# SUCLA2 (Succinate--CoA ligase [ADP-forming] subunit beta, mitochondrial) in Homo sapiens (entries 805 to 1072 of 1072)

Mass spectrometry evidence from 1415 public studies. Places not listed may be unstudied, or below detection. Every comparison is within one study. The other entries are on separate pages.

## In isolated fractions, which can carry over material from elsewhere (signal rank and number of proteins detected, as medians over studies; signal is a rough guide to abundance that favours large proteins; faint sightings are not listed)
HCT116 cells, mitochondria	#150 of 1000 (1 study)
parietal cortex, extracellular matrix	#110 of 590 (1 study)
induced pluripotent stem cells, mitochondria-enriched membranes	#280 of 3300 (1 study)
kidney tubulointerstitium, extracellular matrix-enriched fraction	#200 of 1500 (1 study)
K562 cells, mitochondria soluble fraction	#240 of 2200 (1 study)
spinal cord, insoluble fraction	#140 of 690 (1 study)
frontal cortex, sarkosyl-insoluble fraction	#250 of 2100 (1 study)
fibroblasts, mitochondria	#270 of 2300 (1 study)
middle frontal gyrus, membranes	#240 of 1700 (1 study)
substantia nigra, neuromelanin granules	#260 of 1800 (1 study)
liver, mitochondria	#140 of 520 (1 study)
frontal cortex, extracellular matrix	#190 of 900 (1 study)
spinal cord, synaptoneurosomes	#500 of 5500 (1 study)
adipocytes, mitochondria	#300 of 2000 (1 study)
brain, extracellular matrix	#250 of 1200 (1 study)
umbilical vein endothelial cells, mitochondria	#390 of 2900 (1 study)
HAP1 cells, mitochondria	#380 of 2700 (1 study)
iPSC-derived cortical neurons, insoluble fraction	#420 of 3200 (1 study)
HEK293 cells, mitochondria	#400 of 2900 (7 studies, 240 to 590)
cerebral cortex, synaptosomes	#220 of 840 (1 study)
SH-SY5Y cells, mitochondria	#420 of 3000 (1 study)
cerebral cortex, microvessels	#610 of 6100 (1 study)
kidney tubulointerstitium, cellular fraction	#360 of 2000 (1 study)
umbilical vein endothelial cells, mitochondria (Homo sapiens with Acinetobacter baumannii)	#410 of 2600 (1 study)
IMR-90 cells, insoluble fraction	#700 of 7300 (1 study)
glioblastoma cells, mitochondria-associated membranes	#720 of 7500 (1 study)
AMO-1 cells, cell surface	#420 of 2400 (2 studies, 340 to 500)
MCF7 cells, membrane and organelle fraction	#370 of 1800 (1 study)
U2OS cells, mitochondria-enriched membranes	#550 of 3900 (1 study)
fibroblasts, mitochondria-enriched membranes	#490 of 3100 (1 study)
glomerulus, extracellular matrix-enriched fraction	#300 of 1100 (1 study)
HEK293 cells, nucleoplasm	#560 of 3700 (2 studies, 500 to 630)
substantia nigra pars compacta, neuromelanin granules	#320 of 1200 (1 study)
brain microvessels, microvessels	#380 of 1600 (1 study)
LAPC-4 cells, extracellular vesicles	#710 of 5600 (1 study)
L363 cells, cell surface	#520 of 3000 (1 study)
engineered vascular tissue, ECM-enriched extract (guanidine)	#840 of 7800 (1 study)
white matter, extracellular vesicles	#570 of 3500 (1 study)
fibroblasts, organelles	#810 of 6700 (1 study)
fetal cortex cerebroids, cellular CHAPS-soluble fraction	#540 of 2700 (1 study)
HEK293 cells, soluble fraction	#690 of 4300 (1 study)
engineered vascular tissue, soluble extract	#960 of 8100 (1 study)
HD-MB03 cells, nucleus	#490 of 2200 (1 study)
retinal pigment epithelium, mitochondria-enriched fraction	#700 of 4100 (1 study)
MOLM-13 cells, mitochondria	#500 of 2100 (1 study)
HEK293F cells, microsomes	#660 of 3500 (1 study)
fibroblasts, organelles (Homo sapiens with Murine respirovirus)	#950 of 6700 (1 study)
kidney organoids, cellular fraction	#750 of 4100 (1 study)
MIA PaCa-2 cells, soluble fraction	#520 of 2000 (1 study)
kidney organoids, extracellular matrix	#700 of 3500 (1 study)
Huh7 cells, cytoplasm	#910 of 5700 (1 study)
U2OS cells, mitochondrial membranes	#730 of 3600 (1 study)
appendix, lysosome-enriched fraction	#570 of 2100 (1 study)
RPMI 8226 cells, cell surface	#710 of 3400 (1 study)
MDA-MB-231 cells, membranes	#830 of 4300 (1 study)
ARH-77 cells, cell surface	#640 of 2500 (1 study)
K562 cells, NP-40-soluble fraction	#950 of 5400 (1 study)
fetal cortex cerebroids, soluble ECM fraction	#690 of 2800 (1 study)
MDS-L cells, nucleus	#670 of 2400 (1 study)
16HBE14o- cells, microvesicles	#840 of 3800 (1 study)
Caco-2 cells, membranes	#730 of 2600 (1 study)
EBV B lymphoblastoid cells, cell surface	#750 of 2700 (1 study)
foreskin fibroblasts, cytoplasm	#1100 of 5900 (1 study)
bronchial epithelial cells, mucus	#920 of 4000 (1 study)
fibroblasts, nucleus	#1200 of 6600 (1 study)
fibroblasts, nucleus (Homo sapiens with Murine respirovirus)	#1200 of 6600 (1 study)
liver, low-speed pellet	#950 of 3600 (1 study)
K562 cells, mitochondria	#910 of 3100 (1 study)
pancreatic cancer cell lines, cell surface	#990 of 3600 (1 study)
BEAS-2B cells, cytoplasm	#1100 of 3800 (1 study)
HBEC34-KT cells, culture medium	#1300 of 5000 (1 study)
HCT116 cells, nucleus	#1400 of 4700 (1 study)
IMR-90 cells, soluble fraction	#1700 of 7100 (1 study)
BLaER1 cells, chromatin	#1400 of 4800 (1 study)

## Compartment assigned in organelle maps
mitochondrion	U2OS cells, NCI-H1975 cells, NCI-H2009 cells, Flp-In 293 cells, MRC-5 cells, fibroblasts, HFFF2 cells, liver, HEK293 cells, SGBS adipocytes, THP-1 cells, iNeurons, iPSC-CMs, CFBE41o- cells, A549 cells

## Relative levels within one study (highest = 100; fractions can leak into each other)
SK-BR-3 cells 100, HCC1937 cells 80, HCC70 cells 79, MCF7 cells 78, down to LCC2 cells 53
CAL-51 cells 100, HCC1419 cells 76, HCC38 cells 73, BT-20 cells 70, down to MDA-MB-157 cells 50
MDA-MB-453 cells 100, HCC1937 cells 72, SUM185PE cells 69, BT-549 cells 61, down to MDA-MB-468 cells 41
cortical neurons 100, induced pluripotent stem cells 35, neural progenitor cells 34
Kupffer cells 100, hepatocytes 61, hepatic stellate cells 45, liver sinusoidal endothelial cells 21
EBV B lymphoblastoid cells cell surface 100, RS4;11 cells cell surface 77, BEL-1 cells cell surface 34, TOM-1 cells cell surface 30, down to KOPN-8 cells cell surface 7
HL-60 cells 100, PLB-985 cells 56, ML-2 cells 54, NB4 cells 45, down to OCI-AML3 cells 12
TT cells 100, SU.86.86 cells 88, KYSE-270 cells 66, COR-L24 cells 24
Caco-2 cells membranes 100, PNT2 cells membranes 11, SK-BR-3 cells membranes 10
adipocytes 100, white adipose tissue 63, stromal vascular fraction 42
HEK293T cells 100, RPE1 cells 89, HCT116 cells 89, U2OS cells 53
PLC/PRF/5 cells 100, HepG2 cells 91, SNU-182 cells 87, SNU-387 cells 78, down to HLF cells 31
Jurkat cells 100, MCF7 cells 90, A431 cells 59, SK-MEL-147 cells 58, down to NCI-H1975 cells 40
SW1990 cells 100, PANC-1 cells 45, Panc 10.05 cells 42, AsPC-1 cells 41, down to HPAC cells 21
HepG2 cells 100, LNCaP cells 87, A549 cells 69, Jurkat cells 64, down to K562 cells 13
PH5CM-LTb1 cells 100, PLC/PRF/5 cells 92, PH5CH-LTm cells 90, HepG2 cells 83, down to HLF cells 28
KURAMOCHI cells 100, IGROV1 cells 96, SK-OV-3 cells 63, CaOV3 cells 51, down to ES-2 cells 23
fractions of neural stem cells: cytosol 100, whole 82, nucleus 21
NOMO-1 cells 100, MOLM-16 cells 43, K562 cells 32
MCF10A cells 100, BT-549 cells 26, MDA-MB-231 cells 17
terminal ileum 100, proximal colon 48, distal colon 44
fractions of HEK293T cells: whole 100, microsomes 29, REEP5-positive ER membrane vesicles 25
fractions of HEK293T cells: whole 100, microsomes 35, SEC61b-positive ER membrane vesicles 29
fractions of MDA-MB-231 cells: motile vesicles 100, blebbisomes 39, large extracellular vesicles 25, small extracellular vesicles 5

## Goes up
osteogenic induction for 14 days vs growth medium (day 0), mock control cells, in human ASC/TERT1 adipose-derived mesenchymal stem cells carrying an empty vector: 1.8-fold (n=3)
osteogenic induction for 14 days vs growth medium (day 0), control shRNA cells, in human ASC/TERT1 adipose-derived mesenchymal stem cells carrying a control shRNA vector: 1.7-fold (n=3)
adipogenic differentiation (14 days) vs undifferentiated, in human bone marrow-derived mesenchymal stromal cells expanded in culture: 1.8-fold (n=5)
neurons vs neural progenitor cells, in cortical neurons differentiated from human induced pluripotent stem cells vs neural progenitor cells differentiated from human induced pluripotent stem cells: 2.8-fold (n=6)
cortical organoids (IDMA medium) vs undifferentiated iPSCs, in 10-week cortical organoids differentiated from human induced pluripotent stem cells vs human induced pluripotent stem cells (UCLiOO017-A-1 line): 3-fold (n=3)
cortical organoids (BrainPhys medium) vs undifferentiated iPSCs, in 10-week cortical organoids differentiated from human induced pluripotent stem cells vs human induced pluripotent stem cells (UCLiOO017-A-1 line): 6.5-fold (n=3)
STM METTL3 inhibitor vs DMSO, in cultured human cells: 1.3-fold (n=4)
14 days of differentiation (PBS) vs undifferentiated, in human neural stem cells differentiated in culture for 14 days vs human neural stem cells in culture: 1.7-fold (n=3)
60 days of differentiation vs undifferentiated stem cells, in human neocortex-derived neuroepithelial stem cell cultures: 2.5-fold (n=3)
90 days of differentiation vs undifferentiated stem cells, in human neocortex-derived neuroepithelial stem cell cultures: 2.5-fold (n=3)
120 days of differentiation vs undifferentiated stem cells, in human neocortex-derived neuroepithelial stem cell cultures: 3.1-fold (n=2)
rosiglitazone vs solvent control, in adipocytes differentiated in culture from stromal vascular fraction cells of human subcutaneous adipose tissue: 4.6-fold (n=7)
CSC-enriched spheroids in serum-free 3D culture vs adherent parental cells in serum-containing medium, in human HCT116 colorectal cancer cells: 1.9-fold (n=3)
MG132 vs DMSO in cysteine-free medium, in human HEK293T cells: 2.2-fold (n=4)
day 12 of HC3X differentiation vs day 0 undifferentiated, in human induced pluripotent stem cells undergoing hepatogenic differentiation: 2.4-fold (n=4)
day 20 of HC3X differentiation vs day 0 undifferentiated, in human induced pluripotent stem cells undergoing hepatogenic differentiation: 3-fold (n=4)
HCMV infection (72 h) vs mock, in wild-type cells, in human HFF-1 foreskin fibroblasts: 1.6-fold (n=4)
narciclasine (24 h) vs DMSO, in human HMC3 microglial cells: 1.5-fold (n=3)
Torin2 (24 h) vs DMSO, in human HMC3 microglial cells: 1.6-fold (n=3)
PSTK knockout vs wild type, in human HT-1080 cells: 2-fold (n=5)
PSTK knockout vs wild type, both treated with BSO, in human HT-1080 cells: 2.1-fold (n=5)
PHLDA1 silencing vs control shRNA, in human IMR-32 neuroblastoma cells stably transduced with shRNA lentivirus: 1.7-fold (n=5)
Ngn2-induced neurons (18 days) vs hiPSCs, in human hiPSC-derived Ngn2-induced neurons vs human hiPSCs: 4.4-fold (n=2)
differentiation time point 10 vs time point 1, in human iPSC-derived NGN2-induced glutamatergic neurons: 2-fold (n=2)
day 10 vs day 0 of neuronal differentiation, in H9 human embryonic stem cells differentiating into induced neurons by NGN2 induction: 1.4-fold (n=2)
day 12 vs day 0 of neuronal differentiation, in H9 human embryonic stem cells differentiating into induced neurons by NGN2 induction: 1.4-fold (n=2)
ATG12 knockout vs wild type, in day-12 induced neurons derived from human H9 embryonic stem cells: 2-fold (n=3)
9 days of differentiation vs undifferentiated iPSCs, in human iPSC-derived NGN2-induced glial-free excitatory neurons (igNeurons) differentiated from iPSCs: 2.6-fold (n=3)
day 40 neurons vs undifferentiated iPSCs, in human iPSC-derived NGN2-induced glial-free excitatory neurons (igNeurons) differentiated from iPSCs: 6.8-fold (n=3)
day 7 of neuronal induction vs undifferentiated iPSCs, in human iPSC-derived cells carrying doxycycline-inducible NGN2, cultured feeder-free: 2.2-fold (n=3)
day 14 of neuronal induction vs undifferentiated iPSCs, in human iPSC-derived cells carrying doxycycline-inducible NGN2, cultured feeder-free: 2.8-fold (n=3)
day 60 vs day 5 of maturation, wild type, in human iPSC-derived cardiomyocytes: 6.2-fold (n=3)
day 60 vs day 5 of maturation, cTnC D65A mutant, in human iPSC-derived cardiomyocytes: 3.7-fold (n=3)
day 7 of neuronal differentiation vs undifferentiated iPSCs, in human KOLF2.1J iPSCs differentiated into neurons in culture: 2.2-fold (n=5)
day 10 of neuronal differentiation vs undifferentiated iPSCs, in human KOLF2.1J iPSCs differentiated into neurons in culture: 2.9-fold (n=5)
day 14 of neuronal differentiation vs undifferentiated iPSCs, in human KOLF2.1J iPSCs differentiated into neurons in culture: 3.4-fold (n=5)
day 21 of neuronal differentiation vs undifferentiated iPSCs, in human KOLF2.1J iPSCs differentiated into neurons in culture: 3.5-fold (n=5)
day 28 of neuronal differentiation vs undifferentiated iPSCs, in human KOLF2.1J iPSCs differentiated into neurons in culture: 3.8-fold (n=5)
day 5 vs day 0 of doxycycline-induced NGN3 differentiation, in human NGN3-inducible iPSC-derived neurons (NGN3m line) differentiated in culture: 2.2-fold (n=3)
day 4 of differentiation vs day 0 iPSCs, in human Ff-I01 iPSCs differentiated into hepatocyte-like cells in 2D culture: 1.4-fold (n=2)
day 7 of differentiation vs day 0 iPSCs, in human Ff-I01 iPSCs differentiated into hepatocyte-like cells in 2D culture: 1.8-fold (n=3)
day 9 of differentiation vs day 0 iPSCs, in human Ff-I01 iPSCs differentiated into hepatocyte-like cells in 2D culture: 1.6-fold (n=3)
day 11 of differentiation vs day 0 iPSCs, in human Ff-I01 iPSCs differentiated into hepatocyte-like cells in 2D culture: 1.8-fold (n=3); this study has 3 more such comparisons
imatinib-resistant ImR vs parental K562, both drug-free, in human K562 chronic myeloid leukemia cells and their imatinib-resistant derivative ImR: 1.3-fold (n=4)
differentiation day 1 (24 h) vs proliferating myoblasts (day -1), in immortalized human KM155C25 skeletal muscle satellite cells: 1.4-fold (n=3)
differentiation day 2 (48 h) vs proliferating myoblasts (day -1), in immortalized human KM155C25 skeletal muscle satellite cells: 1.4-fold (n=3)
differentiation day 3 (72 h) vs proliferating myoblasts (day -1), in immortalized human KM155C25 skeletal muscle satellite cells: 1.5-fold (n=3)
differentiation day 4 (96 h) vs proliferating myoblasts (day -1), in immortalized human KM155C25 skeletal muscle satellite cells: 1.6-fold (n=3)
apalutamide-resistant vs parental, in human LNCaP prostate cancer cells grown in 2D culture: 2.3-fold (n=3)
bicalutamide-resistant vs parental, in human LNCaP prostate cancer cells grown as 3D organoids in matrix: 2.1-fold (n=4)
apalutamide-resistant vs parental, in human LNCaP prostate cancer cells grown as 3D organoids in matrix: 1.8-fold (n=4)
compound T (48 h) vs DMSO, in human LNCaP cells: 1.5-fold (n=3)
co-culture with neural progenitor cells vs spheroids alone, in human MCF-7 breast cancer cells FACS-sorted from 3D spheroids: 1.6-fold (n=4)
E14 (1 µM, 18 h) vs DMSO, in human MM.1S multiple myeloma cells: 1.8-fold (n=4)
day 10 vs day 1 of differentiation, with IGF1, in primary human myotubes differentiated in culture from skeletal muscle myoblasts in serum-free medium: 1.8-fold (n=4)
DNMT3L knockout vs wild type, in chromatin-enriched fraction of human H9 naive pluripotent stem cells: 1.5-fold (n=3)
PRLX-93936 (500 nM, 10 h) vs DMSO, in human PANC-1 pancreatic cancer cells: 1.5-fold (n=3)
day 59 duct-like organoids vs day 13 pancreatic progenitors, in pancreatic cells differentiated in vitro from human embryonic stem cell line HUES8: 1.5-fold (n=3)
500 nM brequinar (7 days) vs DMSO, in human PaTu-8902 pancreatic cancer cells: 1.3-fold (n=3)
5 uM brequinar (24 h) vs DMSO, in human PaTu-8988T pancreatic cancer cells: 1.4-fold (n=3)
day 18 vs day 0 of neuronal induction, 2D culture, in human ReNcell neural stem cells differentiated into neurons: 1.4-fold (n=2)
day 3 vs day 0 of neuronal induction, 3D culture, in human ReNcell neural stem cells differentiated into neurons: 1.3-fold (n=2)
day 8 vs day 0 of neuronal induction, 3D culture, in human ReNcell neural stem cells differentiated into neurons: 1.6-fold (n=2)
day 18 vs day 0 of neuronal induction, 3D culture, in human ReNcell neural stem cells differentiated into neurons: 1.8-fold (n=2)
retinoic acid in 10% FBS for 6 days vs undifferentiated, in human SH-SY5Y neuroblastoma cells: 1.8-fold (n=3)
retinoic acid then retinoic acid plus TPA in 10% FBS for 6 days vs undifferentiated, in human SH-SY5Y neuroblastoma cells: 1.6-fold (n=3)
retinoic acid in 3% FBS for 6 days vs undifferentiated, in human SH-SY5Y neuroblastoma cells: 1.5-fold (n=3)
retinoic acid then retinoic acid plus TPA in 3% FBS for 6 days vs undifferentiated, in human SH-SY5Y neuroblastoma cells: 1.5-fold (n=3)
differentiation for 10 days vs undifferentiated, wild type, in human SH-SY5Y neuroblastoma cells: 1.7-fold (n=3)
long-term endurance training vs untrained, in men, in vastus lateralis skeletal muscle of adult men: 1.3-fold (n=9)
long-term endurance training vs untrained, in women, in vastus lateralis skeletal muscle of adult women: 1.4-fold (n=8)
oxaliplatin vs untreated, both with OGT knockdown, in human SW620 colorectal cancer cells: 3.2-fold (n=3)
MVA infection (12 h) vs mock-infected (12 h), in PMA-differentiated human THP-1 macrophages: 1.4-fold (n=2)
MVA infection with cytosine arabinoside (12 h) vs mock-infected (12 h), in PMA-differentiated human THP-1 macrophages: 1.4-fold (n=2)
PMA-differentiated M0 macrophages vs undifferentiated THP-1 monocytes, in PMA-differentiated human THP-1 macrophages vs human THP-1 cells: 1.8-fold (n=3)

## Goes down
ulcerative colitis affected area vs control, in ascending colon biopsies from pediatric patients: 1.9-fold (n=30)
EBV infection (2 days) vs uninfected, in primary B cells isolated from human peripheral blood and cultured: 1.3-fold (n=3)
EBV infection (4 days) vs uninfected, in primary B cells isolated from human peripheral blood and cultured: 1.5-fold (n=3)
EBV infection (7 days) vs uninfected, in primary B cells isolated from human peripheral blood and cultured: 1.4-fold (n=3)
c9+FTLD-TDP vs healthy control, in brain tissue from human donors: 3.1-fold (n=10)
BT-549 triple-negative breast cancer cells vs non-tumorigenic MCF-10A cells, in human BT-549 breast cancer cells vs human MCF-10A breast epithelial cells: 3.7-fold (n=9)
hESC-macrophage engraftment vs no macrophages, day 3, in engineered cardiac microtissues from human embryonic stem cell-derived cardiomyocytes and fibroblasts: 1.9-fold (n=7)
hESC-macrophage engraftment vs no macrophages, day 14, in engineered cardiac microtissues from human embryonic stem cell-derived cardiomyocytes and fibroblasts: 1.6-fold (n=9)
development group (neonates and infants) vs children and adults, in brain microvessels isolated from post-mortem human cortex: 3.1-fold (n=10)
day 120 vs day 0 of differentiation, in human cerebral organoids derived from stem cells: 1.3-fold (n=4)
GC7 vs untreated, in human DU145 prostate cancer cells: 2.5-fold (n=3)
UVA irradiation (7 days) vs unirradiated, in primary normal human epidermal keratinocytes (NHEK) expanded in culture: quantified only in control 7 d (n=3)
neoplastic parenchyma vs histologically healthy acinar parenchyma, in microdissected parenchymal regions of pancreas from pancreatic ductal adenocarcinoma patients: 1.6-fold (n=9)
Alzheimer's disease (Braak 4-6) vs non-demented controls (Braak 0-3), in frontal cortex tissue homogenates from human donors: 1.6-fold (n=30)
cerebral amyloid angiopathy vs non-demented controls (Braak 0-3), in frontal cortex tissue homogenates from human donors: 2-fold (n=5)
MRPS27 knockout vs wild type, in human HEK293 cells: 2.9-fold (n=4)
MRPS31 knockout vs wild type, in human HEK293 cells: 2.6-fold (n=4)
GTPBP8 knockout vs wild type, in mitochondria isolated from human HEK293 cells: 1.7-fold (n=3)
COX6B1 knockout vs wild type, in human HEK293 cells: 1.6-fold (n=3)
chronic BRAF-inhibitor resistant vs parental, both DMSO-treated, in human K029A melanoma cells: 1.4-fold (n=3)
MYLIP knockdown vs non-targeting control, in lysosomes isolated by Lyso-IP from human K562 CRISPRi cells (total lysosomal extract): 1.4-fold (n=3)
chromophobe renal cell carcinoma tumour vs adjacent healthy kidney tissue, in adjacent non-tumour kidney tissue from patients with chromophobe renal cell carcinoma: 2.4-fold (n=10)
diabetic kidney disease vs non-diseased kidney, in formalin-fixed paraffin-embedded kidney explant tissue from humans: 1.7-fold (n=5)
hepatocellular carcinoma tumor vs adjacent non-tumor tissue, in liver tissue from patients with hepatocellular carcinoma: 1.8-fold (n=124)
hepatocellular carcinoma tumor vs matched adjacent non-tumor tissue, in liver tissue of hepatocellular carcinoma patients: 2.7-fold (n=8)
lymphocyte-rich hepatocellular carcinoma vs adjacent normal tissue, in formalin-fixed paraffin-embedded liver tissue from patients with hepatocellular carcinoma: 1.6-fold (n=13)
CL1-5 cell line vs CL1-0 cell line, in membrane proteins from human lung adenocarcinoma cell lines: 3-fold (n=3)
TGF-β1 (10 days) vs untreated, in human MCF10A cells: 1.3-fold (n=2)
TR-57 (150 nM, 48 h) vs DMSO vehicle, in human MDA-MB-231 triple-negative breast cancer cells: 4.4-fold (n=11)
MDA-MB-231 triple-negative breast cancer cells vs non-tumorigenic MCF-10A cells, in human MDA-MB-231 breast cancer cells vs human MCF-10A breast epithelial cells: 5.8-fold (n=9)
formalin-fixed paraffin-embedded vs fresh frozen preservation, in WHO grade I meningioma tumour tissue from patients: 2-fold (n=8)
LPS (100 ng/ml, 4 h) vs unstimulated, in CD14+ monocytes purified from human peripheral blood and cultured 4 h in RPMI with 5% FCS: 2.5-fold (n=5)
acinar cell carcinoma vs normal, in formalin-fixed paraffin-embedded pancreas tissue from people: 1.9-fold (n=9)
pancreatoblastoma vs normal, in formalin-fixed paraffin-embedded pancreas tissue from people: 1.9-fold (n=9)
pancreatic ductal adenocarcinoma vs normal, in formalin-fixed paraffin-embedded pancreas tissue from people: 1.9-fold (n=9)
48 h after enzymatic dissociation vs undissociated monolayer, in human induced pluripotent stem cell-derived retinal pigment epithelium monolayers: 1.3-fold (n=3)
reconditioning with whole blood vs decellularized, in tissue-engineered human veins: 2.3-fold (n=15)
severe obesity vs non-obese controls, in visceral abdominal adipose tissue of adults: 1.5-fold (n=16)

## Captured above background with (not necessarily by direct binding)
GST-Spike tail (1237-1273) pull-down vs GST alone, in glutathione-Sepharose pull-downs from human 293T cell lysate: quantified only in Full tail (n=3)
3xFLAG-AMBRA1 pull-down vs 3xFLAG alone, in anti-FLAG pull-downs from human BT-12 atypical teratoid rhabdoid tumor cells: 2.5-fold (n=5)
3xFLAG-AMBRA1 pull-down vs 3xFLAG alone, both with pevonedistat, in anti-FLAG pull-downs from human CHLA-266 atypical teratoid rhabdoid tumor cells: 2.3-fold (n=5)
TCL1A antibody pull-down vs IgG isotype control, in immunoprecipitates from human chronic lymphocytic leukemia cells vs immunoprecipitates from human B-cell lysates: 3-fold (n=3)
wild-type envelope pull-down vs control pull-down, in anti-FLAG pull-downs from human HaCaT keratinocytes expressing FLAG-tagged dengue virus envelope protein: 4.2-fold (n=3)
TOM20-miniTurbo BioID vs CPT1A-miniTurbo BioID control, in streptavidin pull-downs of biotinylated proteins from human HCT116 cells expressing endogenous miniTurbo fusions: 5-fold (n=2)
MTS-APEX2 labelling pull-down vs negative control, in streptavidin pull-downs of biotin-labelled proteins from human HEK293 cells expressing mitochondrial matrix-targeted APEX2: 17-fold (n=3)
HA-CCDC127 pull-down vs mock, both in FAM136A knockout cells, in anti-HA immunoprecipitates from human HEK293 Flp-In T-REx FAM136A knockout cells grown on glucose: 2.6-fold (n=4)
anti-SSBP1 antibody vs control IgG, in antibody-guided proximity-labeling pull-downs from human HEK293T cells: 9.4-fold (n=3)
GTPBP5::FLAG pull-down vs control HEK293T FLAG pull-down, in anti-FLAG pull-downs from mitochondria of human HEK293T Flp-In T-REx cells: quantified only in GTPBP5::FLAG bait (n=2)
APEX2-SEC12 vs APEX2 alone, in parental cells, in human 293T cells expressing APEX2 alone or APEX2-tagged ER exit site components: 5.2-fold (n=4)
APEX2-SEC23B vs APEX2 alone, in parental cells, in human 293T cells expressing APEX2 alone or APEX2-tagged ER exit site components: 5.4-fold (n=4)
APEX2-SEC12 vs APEX2 alone, in TECPR2 mutant cells, in human 293T cells expressing APEX2 alone or APEX2-tagged ER exit site components: 19-fold (n=4)
FAM134C homodimer pull-down vs Venus fragments alone, in anti-GFP pull-downs from human HEK293T cells transiently expressing split-Venus fragments: quantified only in FAM134C homodimer (n=3)
EGFP-SEPT6 with RID-CA pull-down vs empty vector control, in anti-EGFP pull-downs from human HEK293T cells: quantified only in SEPT6 + RID-CA (n=3)
EGFP-SEPT6 with RID-WT pull-down vs empty vector control, in anti-EGFP pull-downs from human HEK293T cells: quantified only in SEPT6 + RID-WT (n=3)
EGFP-SEPT6-4KR with RID-WT pull-down vs empty vector control, in anti-EGFP pull-downs from human HEK293T cells: quantified only in SEPT6-4KR + RID-WT (n=3)
AIFM1-HA pull-down vs mock, in anti-HA pull-downs from human HEK293T AIFM1 knockout cells: 2.7-fold (n=4)
SunTag-tagged PFN1 C71G vs untagged PFN1 C71G, in streptavidin pull-downs from methanol-fixed human HEK293T cells expressing profilin 1 variants, labelled in trans with antibody-APEX2: 2.4-fold (n=3)
SunTag-tagged PFN1 M114T vs untagged PFN1 M114T, in streptavidin pull-downs from methanol-fixed human HEK293T cells expressing profilin 1 variants, labelled in trans with antibody-APEX2: 3.8-fold (n=3)
PRICKLE2 miniTurboID vs miniTurboID alone, in streptavidin pull-downs of biotinylated proteins from human HEK293 T-REx cells expressing miniTurboID-V5: 3-fold (n=5)
Flag-UBL3 pull-down vs Flag empty vector, in anti-FLAG pull-downs from human MDA-MB-231 cells: 5.8-fold (n=3)

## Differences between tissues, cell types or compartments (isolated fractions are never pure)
primary adipocytes vs stromal vascular fraction, in Homo sapiens: 2.2-fold higher (n=7)
density fraction 7 (mitochondria-enriched EVs) vs fraction 4 (endo-lysosomal-enriched EVs), in extracellular vesicles isolated by density gradient from postmortem brain tissue of individuals with Alzheimer's disease: 9.9-fold higher (n=8)
density fraction 8 vs fraction 1, in extracellular vesicles isolated by density gradient from postmortem brain tissue of individuals with Alzheimer's disease: 110-fold higher (n=5)
membrane/organelle fraction vs cytosol, resting cells, in Homo sapiens CD4+ T cells: 4.2-fold higher (n=3)
isolated cerebral vessels vs bulk cortical tissue, in cortical brain tissue of healthy adult humans: 2-fold lower (n=4)
nucleus vs cytoplasm in mock-infected cells, in Homo sapiens cultured cells: 19-fold lower (n=4)
cultured fibroblasts vs cultured keratinocytes, in Homo sapiens: 3.3-fold lower (n=5)
fibroblastic foci vs IPF alveoli, in laser-capture microdissected formalin-fixed lung tissue from humans: 4.4-fold higher (n=12)
nuclear vs cytoplasmic fraction, mock-infected, in Homo sapiens foreskin fibroblasts: 2.9-fold lower (n=3)
microsomes vs cell lysate, in human HEK293T cells expressing cleavable epitope-tagged REEP5: 3.5-fold lower (n=3)
microsomes vs cell lysate, in human HEK293T cells expressing cleavable epitope-tagged SEC61b: 3-fold lower (n=3)
HLE cells vs PH5CH hepatocytes, in Homo sapiens: 1.7-fold lower (n=3)
HT-29 cells vs iPSCs, in Homo sapiens: 1.4-fold higher (n=3)
neurites vs somata, wild-type ZNF804A, in Homo sapiens iPSC-derived cortical neurons: 1.6-fold lower (n=5)
30,000 g pellet vs 10,000 g pellet, in extracellular vesicles from conditioned medium of human Jurkat cells: 3-fold lower (n=3)
KURAMOCHI vs OVSAHO cells, in Homo sapiens: 4.1-fold higher (n=6)
KURAMOCHI vs NIHOVCAR3 cells, in Homo sapiens: 3.2-fold higher (n=6)
KURAMOCHI vs CAOV3 cells, in Homo sapiens: 1.9-fold higher (n=6)
liver sinusoidal endothelial cells vs hepatocytes, in Homo sapiens: 2.9-fold lower (n=3)
blood vessels vs alveoli, in laser-microdissected formalin-fixed paraffin-embedded lung sections from people with idiopathic pulmonary fibrosis: 11-fold higher (n=3)
MCF-7 vs HEK293 cells, in Homo sapiens: 1.5-fold higher (n=3)
MoVes vs small EVs, in extracellular vesicles from human MDA-MB-231 breast cancer cells: 20-fold higher (n=3)
nucleus vs whole cell input, in human neural stem cells: 4-fold lower (n=4)
nucleus vs cytosol, in human neural stem cells: 4.8-fold lower (n=4)
hSYN1::dTomato+ neurons vs SOX2::EGFP+ progenitors at day 40, in Homo sapiens: 1.4-fold higher (n=3)
hSYN1::dTomato+ neurons vs SOX2::EGFP+ progenitors at day 60, in Homo sapiens: 1.4-fold higher (n=3)
hSYN1::dTomato+ neurons vs SOX2::EGFP+ progenitors at day 90, in Homo sapiens: 1.5-fold higher (n=3)
islets vs exocrine tissue, non-pregnant, in Homo sapiens: 1.6-fold higher (n=6)
stroma vs tumor epithelium, in Homo sapiens: 1.7-fold lower (n=15)
PC3 vs 22RV1 cells, both vehicle controls in full medium, in Homo sapiens: 2.7-fold higher (n=2)
subacromial bursa vs supraspinatus tendon, in Homo sapiens: 1.9-fold higher (n=7)
visceral vs subcutaneous adipose tissue, in Homo sapiens: 1.7-fold higher (n=32)
white matter vs cortex in control brain, in laser-microdissected formalin-fixed post-mortem human brain tissue: 1.7-fold lower (n=3)

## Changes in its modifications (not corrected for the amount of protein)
S279 phosphorylation (Q9P2R7): advanced heart failure vs non-failing control, in left ventricle myocardium of adult humans: 1.5-fold lower (n=8)